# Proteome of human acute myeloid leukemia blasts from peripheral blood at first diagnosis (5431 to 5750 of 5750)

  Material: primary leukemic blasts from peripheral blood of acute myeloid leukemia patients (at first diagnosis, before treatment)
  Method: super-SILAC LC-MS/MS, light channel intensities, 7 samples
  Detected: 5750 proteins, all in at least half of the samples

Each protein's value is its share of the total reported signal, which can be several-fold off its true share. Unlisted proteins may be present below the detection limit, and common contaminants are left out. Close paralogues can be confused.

  1-phosphatidylinositol 3-phosphate 5-kinase (PIKFYVE)  0.92 ppm, found in 6 of 7
  G2/mitotic-specific cyclin-B2 (CCNB2)  0.91 ppm, found in 6 of 7
  Methionine synthase (MTR)  0.91 ppm, found in 5 of 7
  Zinc finger CCHC-type and RNA-binding motif-containing protein 1 (ZCRB1)  0.91 ppm, found in 6 of 7
  Ubiquitin carboxyl-terminal hydrolase 32 (USP32)  0.91 ppm
  GRB10-interacting GYF protein 1 (GIGYF1)  0.91 ppm, found in 6 of 7
  AP-4 complex subunit beta-1 (AP4B1)  0.9 ppm
  tRNA (guanine(37)-N(1))-methyltransferase (TRMT5)  0.9 ppm, found in 5 of 7
  Pseudouridylate synthase TRUB1 (TRUB1)  0.9 ppm, found in 5 of 7
  Low-density lipoprotein receptor (LDLR)  0.9 ppm, found in 6 of 7
  cGMP-specific 3',5'-cyclic phosphodiesterase (PDE5A)  0.9 ppm, found in 4 of 7
  E3 ubiquitin-protein ligase MSL2 (MSL2)  0.9 ppm, found in 4 of 7
  Protein-associating with the carboxyl-terminal domain of ezrin (SCYL3)  0.9 ppm, found in 6 of 7
  Cytohesin-4 (CYTH4)  0.89 ppm, found in 6 of 7
  [Pyruvate dehydrogenase (acetyl-transferring)] kinase isozyme 2, mitochondrial (PDK2)  0.89 ppm, found in 4 of 7
  Carbohydrate sulfotransferase 14 (CHST14)  0.89 ppm, found in 4 of 7
  Intron Large complex component GCFC2 (GCFC2)  0.89 ppm, found in 4 of 7
  HMG box transcription factor BBX (BBX)  0.89 ppm
  Rhomboid-related protein 4 (RHBDD1)  0.89 ppm, found in 4 of 7
  DNA-directed RNA polymerase II subunit GRINL1A, isoforms 4/5 (POLR2M)  0.88 ppm, found in 4 of 7
  DNA replication complex GINS protein PSF2 (GINS2)  0.88 ppm, found in 6 of 7
  Tetratricopeptide repeat protein 7A (TTC7A)  0.88 ppm, found in 4 of 7
  E3 ubiquitin-protein ligase HERC2 (HERC2)  0.88 ppm
  Autophagy-related protein 2 homolog B (ATG2B)  0.88 ppm
  Phosphatidylserine synthase 2 (PTDSS2)  0.88 ppm, found in 5 of 7
  Guanine nucleotide exchange factor VAV2 (VAV2)  0.88 ppm
  Cap-specific mRNA (nucleoside-2'-O-)-methyltransferase 2 (CMTR2)  0.88 ppm, found in 6 of 7
  INO80 complex subunit E (INO80E)  0.87 ppm, found in 4 of 7
  Retinoblastoma-like protein 2 (RBL2)  0.87 ppm, found in 6 of 7
  Non-structural maintenance of chromosomes element 1 homolog (NSMCE1)  0.87 ppm, found in 4 of 7
  Sushi domain-containing protein 1 (SUSD1)  0.87 ppm, found in 4 of 7
  Disintegrin and metalloproteinase domain-containing protein 15 (ADAM15)  0.87 ppm, found in 6 of 7
  DNA topoisomerase 2-binding protein 1 (TOPBP1)  0.87 ppm, found in 5 of 7
  Macrophage colony-stimulating factor 1 receptor (CSF1R)  0.87 ppm, found in 5 of 7
  Tight junction protein 2 (TJP2)  0.87 ppm, found in 4 of 7
  Heat shock-related 70 kDa protein 2 (HSPA2)  0.87 ppm, found in 4 of 7
  E3 SUMO-protein ligase ZBED1 (ZBED1)  0.87 ppm, found in 5 of 7
  HEAT repeat-containing protein 6 (HEATR6)  0.86 ppm
  Nuclear envelope integral membrane protein 1 (NEMP1)  0.86 ppm, found in 5 of 7
  Rho GTPase-activating protein 27 (ARHGAP27)  0.86 ppm, found in 5 of 7
  Box C/D snoRNA protein 1 (ZNHIT6)  0.86 ppm
  GTPase IMAP family member 2 (GIMAP2)  0.85 ppm, found in 4 of 7
  Lysine-specific demethylase 5B (KDM5B)  0.85 ppm, found in 6 of 7
  Charged multivesicular body protein 7 (CHMP7)  0.85 ppm, found in 5 of 7
  Arf-GAP with SH3 domain, ANK repeat and PH domain-containing protein 2 (ASAP2)  0.85 ppm, found in 6 of 7
  Protein UXT (UXT)  0.85 ppm, found in 6 of 7
  Liprin-beta-1 (PPFIBP1)  0.84 ppm, found in 6 of 7
  Valine--tRNA ligase, mitochondrial (VARS2)  0.84 ppm
  Zinc finger protein 330 (ZNF330)  0.84 ppm, found in 4 of 7
  RNA-binding protein 45 (RBM45)  0.84 ppm, found in 5 of 7
  Mitogen-activated protein kinase kinase kinase kinase 2 (MAP4K2)  0.84 ppm, found in 4 of 7
  Gamma-taxilin (TXLNG)  0.84 ppm, found in 5 of 7
  NTF2-related export protein 2 (NXT2)  0.84 ppm, found in 5 of 7
  CREB-regulated transcription coactivator 1 (CRTC1)  0.83 ppm, found in 4 of 7
  DNA-binding protein SMUBP-2 (IGHMBP2)  0.83 ppm, found in 6 of 7
  CTD nuclear envelope phosphatase 1 (CTDNEP1)  0.82 ppm, found in 4 of 7
  Cadherin-6 (CDH6)  0.82 ppm, found in 4 of 7
  Histone deacetylase 7 (HDAC7)  0.82 ppm, found in 4 of 7
  Epidermal growth factor-like protein 7 (EGFL7)  0.82 ppm, found in 6 of 7
  Septin-8 (SEPTIN8)  0.81 ppm, found in 6 of 7
  Acetoacetyl-CoA synthetase (AACS)  0.81 ppm, found in 6 of 7
  Rho-related GTP-binding protein RhoF (RHOF)  0.81 ppm, found in 4 of 7
  PHD finger protein 23 (PHF23)  0.81 ppm, found in 5 of 7
  AF4/FMR2 family member 1 (AFF1)  0.81 ppm, found in 4 of 7
  Prolyl endopeptidase-like (PREPL)  0.81 ppm, found in 4 of 7
  Protein O-mannosyl-transferase TMEM260 (TMEM260)  0.81 ppm, found in 6 of 7
  UPF0461 protein C5orf24 (C5orf24)  0.8 ppm, found in 6 of 7
  Solute carrier family 15 member 4 (SLC15A4)  0.8 ppm
  Ubiquitin-conjugating enzyme E2 T (UBE2T)  0.8 ppm
  Leukocyte-specific transcript 1 protein (LST1)  0.8 ppm, found in 4 of 7
  Transmembrane protein 223 (TMEM223)  0.8 ppm, found in 4 of 7
  Peroxisomal membrane protein PMP34 (SLC25A17)  0.8 ppm, found in 4 of 7
  Proline-rich protein 12 (PRR12)  0.79 ppm, found in 5 of 7
  DCC-interacting protein 13-beta (APPL2)  0.79 ppm, found in 5 of 7
  SPARC-like protein 1 (SPARCL1)  0.78 ppm, found in 4 of 7
  Fos-related antigen 2 (FOSL2)  0.78 ppm, found in 6 of 7
  Protein arginine N-methyltransferase 2 (PRMT2)  0.78 ppm, found in 4 of 7
  CD320 antigen (CD320)  0.78 ppm
  GDP-D-glucose phosphorylase 1 (GDPGP1)  0.78 ppm, found in 4 of 7
  Four and a half LIM domains protein 3 (FHL3)  0.78 ppm, found in 4 of 7
  Protein ARK2N (ARK2N)  0.77 ppm, found in 4 of 7
  Protein kinase C iota type (PRKCI)  0.77 ppm, found in 6 of 7
  EEF1A lysine methyltransferase 1 (EEF1AKMT1)  0.77 ppm, found in 5 of 7
  tRNA endonuclease ANKZF1 (ANKZF1)  0.77 ppm, found in 5 of 7
  Zinc finger protein 574 (ZNF574)  0.77 ppm, found in 4 of 7
  SH3 domain and tetratricopeptide repeat-containing protein 1 (SH3TC1)  0.76 ppm
  Sentrin-specific protease 1 (SENP1)  0.76 ppm, found in 5 of 7
  Twinfilin-1 (TWF1)  0.76 ppm, found in 5 of 7
  CDK5 regulatory subunit-associated protein 2 (CDK5RAP2)  0.76 ppm, found in 4 of 7
  Pannexin-1 (PANX1)  0.76 ppm, found in 5 of 7
  Proteasome maturation protein (POMP)  0.76 ppm, found in 5 of 7
  UV radiation resistance-associated gene protein (UVRAG)  0.76 ppm, found in 5 of 7
  AP-5 complex subunit zeta-1 (AP5Z1)  0.76 ppm, found in 4 of 7
  Abscission/NoCut checkpoint regulator (ZFYVE19)  0.76 ppm, found in 4 of 7
  Intraflagellar transport protein 46 homolog (IFT46)  0.76 ppm, found in 5 of 7
  Beta-adducin (ADD2)  0.75 ppm, found in 5 of 7
  Probable E3 ubiquitin-protein ligase IRF2BPL (IRF2BPL)  0.75 ppm, found in 4 of 7
  ADP-ribosylation factor-binding protein GGA2 (GGA2)  0.75 ppm, found in 6 of 7
  Wee1-like protein kinase (WEE1)  0.74 ppm
  Zinc finger and BTB domain-containing protein 40 (ZBTB40)  0.74 ppm, found in 6 of 7
  52 kDa repressor of the inhibitor of the protein kinase (THAP12)  0.74 ppm, found in 5 of 7
  Zinc finger protein 280D (ZNF280D)  0.74 ppm, found in 4 of 7
  Glycerophosphodiester phosphodiesterase 1 (GDE1)  0.74 ppm, found in 4 of 7
  Atypical kinase COQ8B, mitochondrial (COQ8B)  0.73 ppm, found in 4 of 7
  O-phosphoseryl-tRNA(Sec) selenium transferase (SEPSECS)  0.73 ppm, found in 4 of 7
  E3 SUMO-protein ligase NSE2 (NSMCE2)  0.72 ppm, found in 4 of 7
  Leucine-rich repeat-containing protein 20 (LRRC20)  0.72 ppm, found in 4 of 7
  Transmembrane protein 177 (TMEM177)  0.72 ppm, found in 4 of 7
  Tyrosine-protein kinase Fer (FER)  0.72 ppm, found in 4 of 7
  Guided entry of tail-anchored proteins factor 1 (GET1)  0.71 ppm, found in 4 of 7
  Cyclin-dependent kinase 4 (CDK4)  0.71 ppm, found in 5 of 7
  GPI ethanolamine phosphate transferase 3, catalytic subunit (PIGO)  0.71 ppm, found in 6 of 7
  8-oxo-dGDP phosphatase NUDT18 (NUDT18)  0.71 ppm, found in 5 of 7
  tRNA (32-2'-O)-methyltransferase regulator THADA (THADA)  0.7 ppm, found in 6 of 7
  DNA replication complex GINS protein SLD5 (GINS4)  0.7 ppm
  Protein Jumonji (JARID2)  0.69 ppm, found in 4 of 7
  Mucolipin-1 (MCOLN1)  0.69 ppm, found in 4 of 7
  SS18-like protein 2 (SS18L2)  0.69 ppm
  Transcription factor 20 (TCF20)  0.69 ppm, found in 5 of 7
  Trafficking protein particle complex subunit 9 (TRAPPC9)  0.68 ppm, found in 6 of 7
  Zinc finger CCHC domain-containing protein 9 (ZCCHC9)  0.68 ppm, found in 6 of 7
  Protein TASOR 2 (TASOR2)  0.68 ppm, found in 4 of 7
  Poly(A) polymerase gamma (PAPOLG)  0.68 ppm, found in 6 of 7
  Centromere protein H (CENPH)  0.68 ppm, found in 6 of 7
  RING-box protein 2 (RNF7)  0.68 ppm, found in 4 of 7
  Tyrosine-protein kinase ZAP-70 (ZAP70)  0.67 ppm, found in 4 of 7
  Mixed lineage kinase domain-like protein (MLKL)  0.67 ppm, found in 5 of 7
  BLOC-2 complex member HPS3 (HPS3)  0.67 ppm
  Phosphatase and actin regulator 4 (PHACTR4)  0.67 ppm, found in 5 of 7
  Phosphatidylinositol 3-kinase regulatory subunit beta (PIK3R2)  0.66 ppm, found in 4 of 7
  NmrA-like family domain-containing protein 1 (NMRAL1)  0.66 ppm, found in 4 of 7
  Large ribosomal subunit protein mL51 (MRPL51)  0.66 ppm, found in 5 of 7
  E3 ubiquitin-protein ligase RNF168 (RNF168)  0.66 ppm, found in 5 of 7
  Inositol hexakisphosphate kinase 1 (IP6K1)  0.66 ppm, found in 6 of 7
  Snurportin-1 (SNUPN)  0.66 ppm, found in 5 of 7
  Trafficking protein particle complex subunit 2-like protein (TRAPPC2L)  0.65 ppm, found in 4 of 7
  DNA topoisomerase 3-alpha (TOP3A)  0.65 ppm, found in 4 of 7
  tRNA (adenine(58)-N(1))-methyltransferase, mitochondrial (TRMT61B)  0.65 ppm, found in 5 of 7
  GATOR1 complex protein NPRL2 (NPRL2)  0.65 ppm, found in 6 of 7
  BLOC-2 complex member HPS5 (HPS5)  0.65 ppm, found in 5 of 7
  Cilia- and flagella-associated protein 298 (CFAP298)  0.65 ppm, found in 4 of 7
  Tyrosine-protein kinase Lck (LCK)  0.65 ppm, found in 4 of 7
  Transcription factor Gibbin (AHDC1)  0.64 ppm, found in 4 of 7
  Protein zwilch homolog (ZWILCH)  0.64 ppm, found in 4 of 7
  Phytanoyl-CoA dioxygenase, peroxisomal (PHYH)  0.63 ppm
  YTH domain-containing family protein 1 (YTHDF1)  0.63 ppm, found in 5 of 7
  Enhancer of polycomb homolog 1 (EPC1)  0.63 ppm, found in 5 of 7
  Thymidine kinase, cytosolic (TK1)  0.63 ppm
  Protein ABHD13 (ABHD13)  0.63 ppm, found in 4 of 7
  TP53-regulated inhibitor of apoptosis 1 (TRIAP1)  0.63 ppm, found in 4 of 7
  Metastasis-associated protein MTA3 (MTA3)  0.63 ppm, found in 5 of 7
  Mitochondrial nicotinamide adenine dinucleotide transporter SLC25A51 (SLC25A51/SLC25A52)  0.62 ppm, found in 5 of 7
  CDK2-associated and cullin domain-containing protein 1 (CACUL1)  0.62 ppm
  Cystathionine gamma-lyase (CTH)  0.62 ppm, found in 5 of 7
  Phospholipid-transporting ATPase IG (ATP11C)  0.62 ppm, found in 6 of 7
  Ninein (NIN)  0.62 ppm, found in 4 of 7
  Methionine aminopeptidase 1D, mitochondrial (METAP1D)  0.62 ppm, found in 6 of 7
  Ribosomal protein S6 kinase beta-2 (RPS6KB2)  0.62 ppm, found in 4 of 7
  Histone-lysine N-methyltransferase EZH1 (EZH1)  0.62 ppm, found in 4 of 7
  Little elongation complex subunit 2 (ICE2)  0.62 ppm, found in 5 of 7
  DnaJ homolog subfamily C member 21 (DNAJC21)  0.61 ppm, found in 5 of 7
  Putative ATP-dependent RNA helicase DHX57 (DHX57)  0.61 ppm, found in 6 of 7
  Ribosyldihydronicotinamide dehydrogenase [quinone] (NQO2)  0.61 ppm
  PAN2-PAN3 deadenylation complex subunit PAN3 (PAN3)  0.61 ppm, found in 5 of 7
  Dysbindin (DTNBP1)  0.6 ppm, found in 5 of 7
  Guanine nucleotide-binding protein G(z) subunit alpha (GNAZ)  0.59 ppm, found in 4 of 7
  Methyltransferase HEMK2 (HEMK2)  0.59 ppm, found in 6 of 7
  Katanin p80 WD40 repeat-containing subunit B1 (KATNB1)  0.59 ppm, found in 6 of 7
  Zinc finger protein 217 (ZNF217)  0.59 ppm
  HAUS augmin-like complex subunit 7 (HAUS7)  0.59 ppm, found in 5 of 7
  Eukaryotic translation initiation factor 4E transporter (EIF4ENIF1)  0.58 ppm, found in 5 of 7
  E3 ubiquitin-protein ligase RNF181 (RNF181)  0.58 ppm, found in 5 of 7
  Probable RNA-binding protein 23 (RBM23)  0.57 ppm, found in 5 of 7
  Nuclear receptor-binding factor 2 (NRBF2)  0.57 ppm, found in 5 of 7
  Nucleoside diphosphate kinase, mitochondrial (NME4)  0.56 ppm, found in 4 of 7
  Kynurenine--oxoglutarate transaminase 1 (KYAT1)  0.56 ppm, found in 4 of 7
  Protein DPCD (DPCD)  0.56 ppm, found in 5 of 7
  Ankyrin repeat domain-containing protein SOWAHD (SOWAHD)  0.56 ppm, found in 4 of 7
  Serine protease FAM111A (FAM111A)  0.56 ppm, found in 5 of 7
  Protein FAM185A (FAM185A)  0.56 ppm, found in 5 of 7
  Kinetochore protein Spc25 (SPC25)  0.55 ppm, found in 5 of 7
  Trinucleotide repeat-containing gene 6B protein (TNRC6B)  0.55 ppm, found in 4 of 7
  CCAAT/enhancer-binding protein epsilon (CEBPE)  0.55 ppm, found in 4 of 7
  Rac GTPase-activating protein 1 (RACGAP1)  0.54 ppm, found in 6 of 7
  Rho GTPase-activating protein 35 (ARHGAP35)  0.54 ppm, found in 5 of 7
  Protein misato homolog 1 (MSTO1)  0.54 ppm, found in 5 of 7
  Trimethylguanosine synthase (TGS1)  0.54 ppm, found in 5 of 7
  Bromodomain-containing protein 9 (BRD9)  0.53 ppm, found in 5 of 7
  Rab-interacting lysosomal protein (RILP)  0.53 ppm, found in 4 of 7
  E3 ubiquitin-protein ligase ZNRF2 (ZNRF2)  0.53 ppm, found in 5 of 7
  Calpain-15 (CAPN15)  0.53 ppm, found in 5 of 7
  CD276 antigen (CD276)  0.52 ppm, found in 4 of 7
  Centromere protein M (CENPM)  0.52 ppm, found in 5 of 7
  TRAF-type zinc finger domain-containing protein 1 (TRAFD1)  0.52 ppm, found in 5 of 7
  Rho GTPase-activating protein 5 (ARHGAP5)  0.52 ppm, found in 6 of 7
  Arf-GAP with dual PH domain-containing protein 1 (ADAP1)  0.52 ppm, found in 5 of 7
  A-kinase anchor protein 11 (AKAP11)  0.51 ppm, found in 6 of 7
  Thymidylate synthase (TYMS)  0.51 ppm, found in 6 of 7
  Centrosomal protein POC5 (POC5)  0.51 ppm, found in 4 of 7
  Vacuolar ATPase assembly protein VMA22 (VMA22)  0.5 ppm, found in 4 of 7
  Zinc finger protein 121 (ZNF121)  0.49 ppm, found in 6 of 7
  Phosphatidylinositol 4,5-bisphosphate 3-kinase catalytic subunit alpha isoform (PIK3CA)  0.49 ppm, found in 4 of 7
  Rab proteins geranylgeranyltransferase component A 1 (CHM)  0.49 ppm, found in 4 of 7
  Tax1-binding protein 1 (TAX1BP1)  0.49 ppm, found in 5 of 7
  S-geranylgeranyl-glutathione receptor P2RY8 (P2RY8)  0.48 ppm, found in 4 of 7
  Coiled-coil domain-containing protein 167 (CCDC167)  0.48 ppm, found in 6 of 7
  Endonuclease G, mitochondrial (ENDOG)  0.48 ppm, found in 4 of 7
  HAUS augmin-like complex subunit 6 (HAUS6)  0.48 ppm, found in 4 of 7
  Polypeptide N-acetylgalactosaminyltransferase 4 (GALNT4)  0.47 ppm, found in 4 of 7
  DNA-binding protein RFX7 (RFX7)  0.47 ppm, found in 4 of 7
  Metal transporter CNNM4 (CNNM4)  0.47 ppm
  Insulin receptor (INSR)  0.47 ppm, found in 5 of 7
  Histone-lysine N-methyltransferase, H3 lysine-36 specific (NSD1)  0.46 ppm, found in 4 of 7
  Transmembrane protein 131 (TMEM131)  0.46 ppm, found in 5 of 7
  HEAT repeat-containing protein 5A (HEATR5A)  0.46 ppm, found in 6 of 7
  NEDD4-binding protein 1 (N4BP1)  0.46 ppm, found in 4 of 7
  Tyrosine-protein kinase ABL2 (ABL2)  0.46 ppm
  Mitochondrial protein C2orf69 (C2orf69)  0.46 ppm, found in 5 of 7
  E3 SUMO-protein ligase CBX4 (CBX4)  0.46 ppm, found in 4 of 7
  Chromosome transmission fidelity protein 18 homolog (CHTF18)  0.46 ppm, found in 5 of 7
  U11/U12 small nuclear ribonucleoprotein 48 kDa protein (SNRNP48)  0.46 ppm, found in 4 of 7
  Ubinuclein-1 (UBN1)  0.45 ppm, found in 6 of 7
  5-taurinomethyluridine-[tRNA] synthase subunit MTO1, mitochondrial (MTO1)  0.45 ppm, found in 5 of 7
  DNA replication complex GINS protein PSF3 (GINS3)  0.45 ppm, found in 5 of 7
  Suppressor of tumorigenicity 14 protein (ST14)  0.45 ppm, found in 6 of 7
  Nucleoside diphosphate kinase homolog 7 (NME7)  0.45 ppm, found in 4 of 7
  Complex I intermediate-associated protein 30, mitochondrial (NDUFAF1)  0.44 ppm, found in 5 of 7
  Nonsense-mediated mRNA decay factor SMG7 (SMG7)  0.44 ppm, found in 5 of 7
  Centrosomal protein of 120 kDa (CEP120)  0.44 ppm, found in 6 of 7
  Forkhead box protein J2 (FOXJ2)  0.43 ppm, found in 4 of 7
  Palmitoyltransferase ZDHHC5 (ZDHHC5)  0.43 ppm, found in 5 of 7
  Headcase protein homolog (HECA)  0.43 ppm, found in 4 of 7
  Endothelin-converting enzyme 1 (ECE1)  0.43 ppm, found in 5 of 7
  Kalirin (KALRN)  0.43 ppm, found in 4 of 7
  Transcription termination factor 2 (TTF2)  0.43 ppm, found in 5 of 7
  Signal peptide peptidase-like 2B (SPPL2B)  0.43 ppm, found in 4 of 7
  Vacuolar fusion protein MON1 homolog B (MON1B)  0.42 ppm, found in 4 of 7
  Protein FAM133B (FAM133B/FAM133A)  0.42 ppm, found in 4 of 7
  Dehydrogenase/reductase SDR family member 13 (DHRS13)  0.42 ppm, found in 4 of 7
  Attractin (ATRN)  0.42 ppm, found in 6 of 7
  Sentrin-specific protease 6 (SENP6)  0.42 ppm, found in 6 of 7
  Diphthine methyl ester synthase (DPH5)  0.41 ppm, found in 4 of 7
  Kinesin-like protein KIFC1 (KIFC1)  0.41 ppm
  Tripartite motif-containing protein 26 (TRIM26)  0.41 ppm, found in 4 of 7
  Serine/threonine-protein kinase STK11 (STK11)  0.4 ppm, found in 4 of 7
  Interferon-induced protein with tetratricopeptide repeats 5 (IFIT5)  0.4 ppm, found in 4 of 7
  Transcription termination factor 3, mitochondrial (MTERF3)  0.39 ppm
  5'-nucleotidase (NT5E)  0.39 ppm, found in 4 of 7
  Exocyst complex component 6B (EXOC6B)  0.39 ppm, found in 4 of 7
  Condensin-2 complex subunit H2 (NCAPH2)  0.39 ppm, found in 5 of 7
  Poly [ADP-ribose] polymerase 2 (PARP2)  0.38 ppm, found in 4 of 7
  Chromosome transmission fidelity protein 8 homolog (CHTF8)  0.38 ppm, found in 6 of 7
  Ras-related protein R-Ras (RRAS)  0.38 ppm, found in 4 of 7
  Single-stranded DNA-binding protein 4 (SSBP4)  0.37 ppm, found in 5 of 7
  Ribosome assembly protein METTL17, mitochondrial (METTL17)  0.37 ppm, found in 4 of 7
  Growth arrest-specific protein 6 (GAS6)  0.37 ppm
  Ribonucleoside-diphosphate reductase subunit M2 (RRM2)  0.37 ppm, found in 6 of 7
  Peroxisomal membrane protein 2 (PXMP2)  0.37 ppm, found in 4 of 7
  Ribonuclease P protein subunit p25-like protein (RPP25L)  0.37 ppm, found in 5 of 7
  Gephyrin (GPHN)  0.36 ppm, found in 4 of 7
  E3 ubiquitin-protein ligase MARCHF6 (MARCHF6)  0.36 ppm, found in 5 of 7
  Nonsense-mediated mRNA decay factor SMG5 (SMG5)  0.36 ppm, found in 5 of 7
  Kelch domain-containing protein 4 (KLHDC4)  0.36 ppm, found in 6 of 7
  Cellular retinoic acid-binding protein 1 (CRABP1)  0.36 ppm, found in 4 of 7
  Coiled-coil domain-containing protein 174 (CCDC174)  0.35 ppm, found in 4 of 7
  HAUS augmin-like complex subunit 1 (HAUS1)  0.35 ppm, found in 4 of 7
  BRD4-interacting chromatin-remodeling complex-associated protein (BICRA)  0.34 ppm, found in 4 of 7
  Ral GTPase-activating protein subunit alpha-2 (RALGAPA2)  0.33 ppm, found in 6 of 7
  Kinesin-like protein KIF22 (KIF22)  0.33 ppm, found in 5 of 7
  Extracellular matrix protein 1 (ECM1)  0.32 ppm, found in 6 of 7
  ZZ-type zinc finger-containing protein 3 (ZZZ3)  0.32 ppm, found in 4 of 7
  Codanin-1 (CDAN1)  0.32 ppm, found in 6 of 7
  Splicing factor ESS-2 homolog (ESS2)  0.32 ppm, found in 4 of 7
  TBC domain-containing protein kinase-like protein (TBCK)  0.31 ppm, found in 4 of 7
  G-protein coupled receptor-associated protein LMBRD2 (LMBRD2)  0.3 ppm, found in 4 of 7
  Methionine synthase reductase (MTRR)  0.3 ppm, found in 4 of 7
  F-BAR and double SH3 domains protein 2 (FCHSD2)  0.29 ppm, found in 5 of 7
  WD and tetratricopeptide repeats protein 1 (WDTC1)  0.29 ppm, found in 5 of 7
  Glutathione S-transferase Mu 4 (GSTM4)  0.29 ppm, found in 4 of 7
  Zinc finger and BTB domain-containing protein 1 (ZBTB1)  0.29 ppm, found in 4 of 7
  La-related protein 4 (LARP4)  0.28 ppm, found in 4 of 7
  Cyclin-dependent kinases regulatory subunit 1 (CKS1B)  0.28 ppm, found in 5 of 7
  Elongation factor 1-alpha 2 (EEF1A2)  0.28 ppm, found in 5 of 7
  Sodium-coupled neutral amino acid symporter 1 (SLC38A1)  0.28 ppm, found in 6 of 7
  Zinc finger FYVE domain-containing protein 26 (ZFYVE26)  0.27 ppm, found in 4 of 7
  Guanine nucleotide-binding protein subunit beta-like protein 1 (GNB1L)  0.27 ppm, found in 4 of 7
  Cyclin-A2 (CCNA2)  0.26 ppm, found in 4 of 7
  Nucleolar and spindle-associated protein 1 (NUSAP1)  0.26 ppm, found in 6 of 7
  Glycerophosphocholine phosphodiesterase GPCPD1 (GPCPD1)  0.25 ppm, found in 5 of 7
  Carbonic anhydrase-related protein (CA8)  0.25 ppm, found in 4 of 7
  Sodium-coupled neutral amino acid transporter 5 (SLC38A5)  0.25 ppm, found in 6 of 7
  Centrosomal protein of 97 kDa (CEP97)  0.24 ppm, found in 4 of 7
  Protein SREK1IP1 (SREK1IP1)  0.24 ppm, found in 4 of 7
  Equilibrative nucleobase transporter 1 (SLC43A3)  0.24 ppm, found in 5 of 7
  Histone chaperone ASF1B (ASF1B)  0.24 ppm, found in 4 of 7
  Retinoblastoma-like protein 1 (RBL1)  0.23 ppm, found in 5 of 7
  Merlin (NF2)  0.23 ppm, found in 4 of 7
  Inactive tyrosine-protein kinase PRAG1 (PRAG1)  0.22 ppm, found in 4 of 7
  F-box only protein 28 (FBXO28)  0.22 ppm, found in 4 of 7
  Zinc finger protein 414 (ZNF414)  0.22 ppm, found in 4 of 7
  Transmembrane channel-like protein 8 (TMC8)  0.21 ppm, found in 4 of 7
  Afadin (AFDN)  0.21 ppm, found in 5 of 7
  Phosphatidylinositol-3,5-bisphosphate 3-phosphatase MTMR14 (MTMR14)  0.21 ppm, found in 4 of 7
  Trafficking protein particle complex subunit 14 (TRAPPC14)  0.2 ppm, found in 5 of 7
  Centromere protein R (ITGB3BP)  0.2 ppm, found in 4 of 7
  Protein phosphatase 1 regulatory subunit 27 (PPP1R27)  0.2 ppm, found in 6 of 7
  Targeting protein for Xklp2 (TPX2)  0.19 ppm, found in 6 of 7
  Plastin-1 (PLS1)  0.18 ppm, found in 4 of 7
  PAS domain-containing serine/threonine-protein kinase (PASK)  0.17 ppm, found in 5 of 7
  UDP-GlcNAc:betaGal beta-1,3-N-acetylglucosaminyltransferase 8 (B3GNT8)  0.17 ppm, found in 4 of 7
  BEN domain-containing protein 3 (BEND3)  0.17 ppm, found in 5 of 7
  Spindlin interactor and repressor of chromatin-binding protein (SPINDOC)  0.17 ppm, found in 5 of 7
  Ubiquitin-conjugating enzyme E2 C (UBE2C)  0.17 ppm, found in 4 of 7
  Protein CASC3 (CASC3)  0.16 ppm, found in 4 of 7
  Peroxisomal leader peptide-processing protease (TYSND1)  0.16 ppm, found in 4 of 7
  Radical S-adenosyl methionine domain-containing protein 1, mitochondrial (RSAD1)  0.14 ppm, found in 4 of 7
  Pyruvate carboxylase, mitochondrial (PC)  0.12 ppm, found in 5 of 7
  Cellular tumor antigen p53 (TP53)  0.12 ppm
  Pseudouridylate synthase RPUSD4, mitochondrial (RPUSD4)  0.1 ppm, found in 4 of 7
  BAG family molecular chaperone regulator 3 (BAG3)  0.081 ppm, found in 4 of 7